**Os03g0336300 protein (Os03g0336300) in Oryza sativa**

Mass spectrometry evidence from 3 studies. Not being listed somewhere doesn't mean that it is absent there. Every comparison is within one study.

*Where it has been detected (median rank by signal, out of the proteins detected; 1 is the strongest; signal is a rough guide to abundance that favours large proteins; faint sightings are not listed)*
cultured cells [no. 360 of 1900 (1 study)]
seed [no. 1600 of 6000 (1 study)]
leaf [no. 2300 of 7700 (2 studies, 2100 to 2600)]